Homo sapiens LGALS3 (Galectin-3) [P17931] (entries 1 to 254 of 1271)

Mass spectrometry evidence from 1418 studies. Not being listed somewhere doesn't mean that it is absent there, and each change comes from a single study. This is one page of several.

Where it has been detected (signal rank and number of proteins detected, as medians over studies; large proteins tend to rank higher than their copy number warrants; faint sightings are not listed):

* colon goblet cells  no. 17 of 6800 (1 study)
* ABC-1 cells  no. 14 of 3300 (1 study)
* intestinal organoid monolayers (Homo sapiens with microbial community)  no. 24 of 6300 (1 study)
* articular chondrocytes  no. 26 of 7200 (1 study)
* transplanted colon organoids  no. 21 of 4700 (1 study)
* IMR-90 cells  no. 29 of 7500 (1 study)
* 3D intestinal model (Homo sapiens with Entamoeba histolytica)  no. 14 of 1200 (1 study)
* RERF-LC-KJ cells  no. 26 of 3300 (1 study)
* 3D intestinal model  no. 16 of 1100 (1 study)
* rectal cancer  no. 31 of 4000 (1 study)
* patient-derived glioblastoma cells  no. 32 of 4100 (1 study)
* mature monocyte-derived dendritic cells  no. 37 of 3800 (1 study)
* gingival fibroblasts (Homo sapiens with Human alphaherpesvirus 1)  no. 44 of 5200 (1 study)
* mature monocyte-derived dendritic cells (Homo sapiens with human herpesvirus 1)  no. 38 of 3800 (1 study)
* SW1463 cells  no. 58 of 8600 (1 study)
* jejunal mucosa  no. 51 of 6400 (1 study)
* skin mast cells  no. 36 of 2900 (1 study)
* microglia  no. 61 of 7200 (1 study)
* mature monocyte-derived dendritic cells (Homo sapiens with human herpesvirus 2)  no. 46 of 3800 (1 study)
* circulating osteoprogenitor cells  no. 42 of 2900 (1 study)
* monocyte-derived mature dendritic cells  no. 52 of 3900 (1 study)
* monocyte-derived mature dendritic cells (Homo sapiens with Human alphaherpesvirus 1)  no. 55 of 3900 (1 study)
* ascending colon  no. 43 of 2300 (1 study)
* ReN-derived astrocytes  no. 44 of 2300 (1 study)
* monocyte-derived mature dendritic cells (Homo sapiens with Human alphaherpesvirus 2)  no. 59 of 3900 (1 study)
* H441 cells  no. 83 of 7600 (3 studies, 61 to 120)
* adipose tissue mast cells  no. 52 of 3000 (1 study)
* pancreatic ductal adenocarcinoma xenograft (Homo sapiens with Mus musculus)  no. 51 of 2800 (1 study)
* LS1034 cells  no. 86 of 7900 (1 study)
* skin organoid epidermis  no. 85 of 7100 (1 study)
* melanoma  no. 87 of 7300 (3 studies, 29 to 160)
* melanoma tumor  no. 53 of 2700 (1 study)
* ocular surface  no. 41 of 1600 (1 study)
* colon  no. 62 of 3500 (10 studies, middle half 47 to 200)
* colon organoids  no. 63 of 3300 (3 studies, 36 to 120)
* jejunal enteroids  no. 90 of 6700 (1 study)
* amnion  no. 51 of 2100 (1 study)
* HCC1937 cells  no. 72 of 4100 (1 study)
* nasal epithelium ALI culture  no. 75 of 4300 (1 study)
* K029A cells  no. 95 of 6600 (1 study)
* SK-MEL-28 cells  no. 100 of 7000 (2 studies, 86 to 120)
* nasal epithelium ALI culture (Homo sapiens with Severe acute respiratory syndrome coronavirus 2)  no. 81 of 4300 (1 study)
* SW48 cells  no. 74 of 3400 (1 study)
* jejunal enterocytes  no. 100 of 6200 (1 study)
* pelvis bone marrow  no. 100 of 5500 (1 study)
* tear fluid  no. 63 of 2100 (8 studies, middle half 54 to 80)
* pancreatic tumor epithelium  no. 79 of 3200 (1 study)
* air-liquid interface bronchial epithelial cultures (Homo sapiens with Rhinovirus C)  no. 63 of 1900 (1 study)
* skull bone marrow  no. 96 of 4300 (1 study)
* hair shaft  no. 31 of 440 (3 studies, 18 to 43)
* SK-MEL-2 cells  no. 120 of 6600 (1 study)
* skin-derived mast cells  no. 97 of 4100 (1 study)
* epidermis of skin equivalent  no. 97 of 3700 (1 study)
* LS180 cells  no. 170 of 11000 (1 study)
* AGS cells  no. 120 of 5300 (3 studies, 120 to 200)
* OE19 cells  no. 96 of 3200 (1 study)
* lung adenocarcinoma cells  no. 130 of 5600 (3 studies, 85 to 360)
* colon mucosa  no. 110 of 3700 (4 studies, 88 to 120)
* gastric tumor tissue  no. 67 of 1500 (1 study)
* stem cell-derived islets  no. 120 of 4700 (1 study)
* dermis  no. 84 of 2300 (3 studies, 70 to 100)
* choroid plexus organoids  no. 140 of 6300 (1 study)
* colorectal tumor  no. 120 of 4000 (5 studies, 59 to 620)
* pelvis  no. 140 of 5400 (1 study)
* GP2d cells  no. 150 of 6200 (1 study)
* HPAF-II cells  no. 100 of 2700 (3 studies, 16 to 110)
* ileum  no. 120 of 3500 (1 study)
* 451Lu cells  no. 130 of 4000 (1 study)
* AsPC-1 cells  no. 130 of 4000 (3 studies, 82 to 270)
* colorectal adenoma  no. 150 of 5200 (2 studies, 48 to 260)
* ileal surface epithelium  no. 69 of 1100 (1 study)
* proximal colon  no. 84 of 1600 (1 study)
* gastric tumor stroma  no. 84 of 1500 (1 study)
* vertebra bone marrow  no. 160 of 5400 (1 study)
* distal colon  no. 86 of 1600 (1 study)
* gastric cancer cell lines  no. 190 of 7500 (1 study)
* pancreatic cancer cell lines  no. 130 of 3500 (1 study)
* cartilage chondrocytes  no. 120 of 3100 (1 study)
* DLD-1 cells  no. 140 of 3800 (9 studies, middle half 130 to 190)
* esophageal epithelium  no. 120 of 2500 (1 study)
* DKFZ-BT66 cells  no. 180 of 5700 (1 study)
* lung airway cells  no. 91 of 1500 (1 study)
* monocyte-derived macrophages  no. 140 of 3400 (11 studies, middle half 38 to 210)
* Calu-3 cells (Homo sapiens with Severe acute respiratory syndrome coronavirus 2)  no. 200 of 7400 (4 studies, 120 to 1400)
* lung alveoli  no. 98 of 1700 (1 study)
* colorectal cancer organoids  no. 160 of 4600 (4 studies, 74 to 440)
* VL-17A cells  no. 190 of 6100 (1 study)
* terminal ileum  no. 94 of 1500 (1 study)
* iPSC-derived astrocytes (Homo sapiens with JC polyomavirus)  no. 210 of 7600 (1 study)
* tear fluid and conjunctival cells  no. 80 of 1100 (1 study)
* intestine  no. 120 of 2400 (2 studies, 110 to 130)
* monocyte-derived dendritic cells  no. 120 of 2100 (1 study)
* low-grade serous ovarian carcinoma cell lines  no. 190 of 5500 (1 study)
* pancreatic tumor  no. 180 of 5100 (4 studies, 130 to 770)
* reticulocytes  no. 88 of 1200 (1 study)
* skin fibroblasts  no. 170 of 4100 (9 studies, middle half 160 to 290)
* BT12 cells  no. 130 of 2400 (1 study)
* mature scar  no. 100 of 1400 (1 study)
* head and neck squamous cell carcinoma tumor  no. 260 of 9200 (1 study)
* cultured adipocytes  no. 210 of 6000 (1 study)
* esophagus  no. 140 of 2800 (6 studies, 83 to 900)
* honeycomb cyst airway  no. 160 of 3500 (1 study)
* pancreatic cancer cells  no. 230 of 7000 (2 studies, 150 to 320)
* EBC-1 cells  no. 200 of 5000 (2 studies, 150 to 250)
* endometrium  no. 180 of 4000 (1 study)
* vertebra  no. 220 of 5700 (1 study)
* small airway  no. 150 of 2600 (1 study)
* bronchial epithelial cells (Homo sapiens with Severe acute respiratory syndrome-related coronavirus)  no. 210 of 5400 (1 study)
* AMO-1 cells  no. 180 of 3900 (2 studies, 150 to 220)
* organotypic epidermis  no. 240 of 6700 (1 study)
* seminal plasma  no. 82 of 780 (1 study)
* SK-MEL-239 cells  no. 200 of 4700 (1 study)
* articular cartilage  no. 190 of 3800 (2 studies, 91 to 290)
* MDA-MB-415 cells  no. 200 of 4000 (1 study)
* Panc 10.05 cells  no. 230 of 5500 (1 study)
* prostate cancer organoids  no. 260 of 7100 (1 study)
* bone marrow reticulocytes  no. 130 of 1700 (1 study)
* enteroids  no. 250 of 6300 (1 study)
* Huh7 cells (Homo sapiens with SARS coronavirus)  no. 250 of 6500 (1 study)
* MNT-1 cells  no. 240 of 5800 (2 studies, 130 to 350)
* U-87 MG cells  no. 280 of 7400 (3 studies, 100 to 390)
* CFPAC-1 cells  no. 150 of 2200 (2 studies, 110 to 200)
* subcutaneous adipose tissue  no. 180 of 3100 (4 studies, 170 to 330)
* brown adipocytes  no. 180 of 3100 (1 study)
* small intestine epithelium  no. 99 of 890 (1 study)
* endometrial organoids  no. 110 of 1100 (1 study)
* lung  no. 190 of 3100 (11 studies, middle half 130 to 230)
* sweat  no. 100 of 920 (2 studies, 99 to 110)
* alveolar type 2 epithelial cells  no. 180 of 2600 (1 study)
* pericytes (Homo sapiens with Human immunodeficiency virus 1 with Severe acute respiratory syndrome coronavirus 2)  no. 280 of 6500 (1 study)
* bronchial epithelial cells (Homo sapiens with Severe acute respiratory syndrome coronavirus 2)  no. 260 of 5400 (1 study)
* pericytes (Homo sapiens with Severe acute respiratory syndrome coronavirus 2)  no. 280 of 6500 (1 study)
* endothelial colony forming cells  no. 320 of 8300 (1 study)
* menstrual blood-derived mesenchymal stem cells  no. 130 of 1300 (1 study)
* liver metastasis  no. 300 of 7000 (1 study)
* HMEC-1 cells  no. 210 of 3300 (1 study)
* vestibular schwannoma  no. 85 of 530 (1 study)
* skull  no. 240 of 4200 (2 studies, 190 to 290)
* epidermis  no. 160 of 1900 (5 studies, 43 to 250)
* glioblastoma tumor  no. 210 of 3100 (1 study)
* THP-1 cells (Homo sapiens with Mycobacterium marinum)  no. 210 of 3100 (1 study)
* gingival crevicular fluid (Homo sapiens with microbial community)  no. 190 of 2500 (1 study)
* NUGC cells  no. 180 of 2200 (1 study)
* lung tumor  no. 260 of 4700 (5 studies, 97 to 900)
* bone marrow mesenchymal stem cells  no. 240 of 4000 (3 studies, 220 to 1900)
* OECM-1 cells  no. 320 of 6700 (1 study)
* cancer-associated fibroblasts  no. 320 of 6700 (2 studies, 130 to 510)
* skin  no. 160 of 1800 (17 studies, middle half 110 to 200)
* synovial membrane  no. 330 of 7000 (1 study)
* OVCAR-3 cells  no. 340 of 7300 (3 studies, 130 to 460)
* HGEK-16 gingival keratinocytes (Homo sapiens with Aggregatibacter aphrophilus)  no. 230 of 3300 (1 study)
* muscle-tendon tissue  no. 220 of 3000 (1 study)
* stratum corneum  no. 240 of 3500 (1 study)
* endometrial stromal cells  no. 140 of 1300 (1 study)
* cartilage  no. 100 of 620 (1 study)
* Hs68 cells  no. 140 of 1200 (1 study)
* Calu-3 cells  no. 360 of 7400 (2 studies, 98 to 610)
* OE33 cells  no. 280 of 4600 (2 studies, 200 to 360)
* HGEK-16 gingival keratinocytes (Homo sapiens with Aggregatibacter aphrophilus with Aggregatibacter actinomycetemcomitans)  no. 240 of 3300 (1 study)
* upper respiratory tract swabs (Homo sapiens with Severe acute respiratory syndrome coronavirus 2)  no. 150 of 1200 (1 study)
* WM239A cells  no. 360 of 7200 (1 study)
* BeWo b30 cells  no. 270 of 4000 (1 study)
* bile duct  no. 220 of 2800 (2 studies, 190 to 250)
* gastric tumor tissue immune cells  no. 170 of 1600 (1 study)
* HFF-1 cells  no. 300 of 4700 (4 studies, 200 to 390)
* ovarian carcinoma  no. 290 of 4400 (1 study)
* buccal epithelial cells  no. 92 of 440 (1 study)
* HBEC3-KT cells  no. 300 of 4600 (1 study)
* lung microvascular endothelial cells  no. 300 of 4600 (1 study)
* epithelium overlying fibroblastic foci  no. 220 of 2500 (1 study)
* nasal secretions  no. 170 of 1400 (1 study)
* MCF7 cells  no. 290 of 4200 (34 studies, middle half 110 to 560)
* HGEK-16 gingival keratinocytes  no. 250 of 3100 (1 study)
* dental pulp stem cells  no. 300 of 4400 (1 study)
* MEL202 R625G-DEG cells  no. 410 of 7900 (1 study)
* testicular peritubular cells  no. 230 of 2600 (2 studies, 130 to 340)
* saliva (microbial community with Homo sapiens)  no. 170 of 1200 (2 studies, 140 to 190)
* ovarian tumor  no. 400 of 7300 (3 studies, 260 to 420)
* synovial fibroblasts  no. 220 of 2200 (3 studies, 86 to 230)
* Capan-2 cells  no. 230 of 2400 (3 studies, 86 to 260)
* dermal fibroblasts  no. 350 of 5300 (10 studies, middle half 100 to 420)
* Caco-2 cells  no. 320 of 4500 (7 studies, 7 to 700)
* liver sinusoidal endothelial cells  no. 400 of 6800 (1 study)
* HGEK-16 gingival keratinocytes (Homo sapiens with Aggregatibacter actinomycetemcomitans)  no. 280 of 3300 (1 study)
* duodenum  no. 180 of 1300 (2 studies, 120 to 230)
* visceral adipose tissue  no. 230 of 2300 (3 studies, 200 to 400)
* foreskin fibroblasts  no. 270 of 3000 (3 studies, 80 to 370)
* C3A cells  no. 290 of 3400 (1 study)
* pancreatic stellate cells  no. 260 of 2800 (2 studies, 120 to 400)
* left ventricle myocardium  no. 260 of 2700 (3 studies, 180 to 950)
* SCC-25 cells  no. 280 of 3300 (1 study)
* pancreatic tumor stroma  no. 220 of 1900 (1 study)
* breast lobules  no. 150 of 900 (1 study)
* outer foreskin  no. 120 of 600 (1 study)
* inner foreskin  no. 120 of 580 (1 study)
* gingiva  no. 190 of 1400 (1 study)
* hepatic stellate cells  no. 400 of 6400 (1 study)
* fibroblasts  no. 380 of 5700 (6 studies, 130 to 1800)
* imBMEP-A cells  no. 300 of 3500 (1 study)
* trigeminal ganglion  no. 250 of 2300 (1 study)
* trophoblast stem cells  no. 370 of 5200 (2 studies, 270 to 470)
* H1975 cells  no. 280 of 3000 (1 study)
* bone marrow mesenchymal progenitor cells  no. 310 of 3500 (1 study)
* SW620 cells  no. 370 of 5000 (6 studies, 270 to 1100)
* bronchoalveolar lavage fluid  no. 220 of 1800 (5 studies, 55 to 420)
* PL45 cells  no. 260 of 2500 (1 study)
* interventricular septum  no. 390 of 5400 (1 study)
* astrocytes (Homo sapiens with Severe acute respiratory syndrome coronavirus 2)  no. 400 of 5600 (1 study)
* DU145 cells  no. 420 of 6200 (2 studies, 300 to 540)
* NCI-H292 cells  no. 240 of 2000 (1 study)
* NCI-H1975 cells  no. 400 of 5500 (2 studies, 270 to 520)
* fibroblastic foci  no. 240 of 2000 (2 studies, 85 to 400)
* oral squamous cell carcinoma  no. 360 of 4600 (1 study)
* breast tumor  no. 310 of 3200 (9 studies, middle half 200 to 420)
* EA.hy926 cells  no. 480 of 7900 (2 studies, 320 to 640)
* monocytes  no. 300 of 2900 (4 studies, 250 to 1200)
* THP-1 macrophages (Homo sapiens with Vaccinia virus)  no. 470 of 7200 (1 study)
* SW480 cells  no. 440 of 6500 (9 studies, middle half 300 to 760)
* H4 neuroglioma cells  no. 320 of 3500 (1 study)
* Caco-2 cells (Homo sapiens with Severe acute respiratory syndrome coronavirus 2)  no. 400 of 5100 (4 studies, 45 to 720)
* SKOV3-IP1 cells  no. 450 of 6300 (1 study)
* HaCaT cells (Homo sapiens with Human alphaherpesvirus 1)  no. 430 of 5800 (1 study)
* SQ20B cells  no. 320 of 3200 (1 study)
* decidua  no. 250 of 1900 (1 study)
* PNT1A cells  no. 420 of 5300 (1 study)
* carotid atherosclerotic plaque  no. 320 of 3000 (2 studies, 180 to 460)
* infrarenal aorta  no. 280 of 2300 (1 study)
* HaCaT cells  no. 280 of 2300 (10 studies, middle half 230 to 380)
* NCH82 cells  no. 300 of 2600 (1 study)
* Ishikawa cells  no. 370 of 3900 (1 study)
* induced regulatory T cells  no. 340 of 3500 (1 study)
* maternal-fetal contact region  no. 200 of 1200 (1 study)
* sonicate fluid  no. 250 of 1900 (2 studies, 210 to 300)
* glioblastoma  no. 330 of 3200 (7 studies, 25 to 1000)
* sural nerve  no. 180 of 920 (1 study)
* ovary  no. 360 of 3600 (2 studies, 240 to 480)
* dental pulp  no. 180 of 870 (1 study)
* exocrine pancreas  no. 460 of 5800 (2 studies, 340 to 590)
* SNU-C5 cells (Homo sapiens with Escherichia coli)  no. 580 of 9100 (1 study)
* SiHa cells (Homo sapiens with Human papillomavirus type 16)  no. 380 of 3900 (1 study)
* astrocytes  no. 390 of 4000 (3 studies, 370 to 620)
* carotid artery  no. 280 of 2200 (1 study)
* thyroid gland  no. 390 of 4000 (3 studies, 140 to 590)
* pancreatic duct-like organoids  no. 440 of 5200 (2 studies, 260 to 630)
* left ventricle  no. 440 of 5000 (5 studies, 350 to 560)
* RPTEC/TERT1 cells  no. 360 of 3300 (2 studies, 300 to 420)
* N/TERT-1 keratinocytes  no. 520 of 6900 (1 study)
* PEO1 cells  no. 500 of 6300 (1 study)
* appendix  no. 280 of 2000 (1 study)
* nucleus pulposus  no. 180 of 830 (1 study)
* astrocytes (Homo sapiens with Human immunodeficiency virus 1 with Severe acute respiratory syndrome coronavirus 2)  no. 470 of 5600 (1 study)
* SNU-C5 cells  no. 560 of 8000 (1 study)
* cardiac fibroblasts  no. 360 of 3200 (2 studies, 300 to 420)
* intestinal epithelial cell monolayers  no. 470 of 5500 (1 study)